**TIC22L (Protein TIC 22-like, chloroplastic), Arabidopsis thaliana**

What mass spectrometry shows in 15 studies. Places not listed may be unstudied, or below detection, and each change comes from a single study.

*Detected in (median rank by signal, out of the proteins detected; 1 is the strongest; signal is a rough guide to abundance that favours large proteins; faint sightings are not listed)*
• seed [no. 2100 of 7800 (1 study)]
• cultured cells [no. 2200 of 4700 (2 studies, 1600 to 2900)]
• seedling [no. 2700 of 5800 (7 studies, 2000 to 3900)]
• shoot [no. 2400 of 3700 (1 study)]
• whole plant [no. 3900 of 8500 (2 studies, 3800 to 3900)]
• root [no. 4100 of 7800 (2 studies, 3600 to 4500)]
• cell suspension culture [no. 3300 of 4800 (1 study)]

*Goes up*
• Arabidopsis thaliana Col-0 plants; nitrogen starvation vs control with nitrogen: 1.9× (n=4)
• Arabidopsis thaliana plants; carbon starvation vs control with carbon, in atg7 knockout: 2.3× (n=4)
• Arabidopsis thaliana plants; carbon starvation vs control with carbon, in atg8 nine-gene mutant: 2.5× (n=4)

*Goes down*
• Arabidopsis thaliana plants; nitrogen starvation vs control with nitrogen, in atg5 knockout: 3.3× (n=4)
• Arabidopsis thaliana plants; nitrogen starvation vs control with nitrogen, in atg8 nine-gene mutant: quantified only in atg8 control (n=4)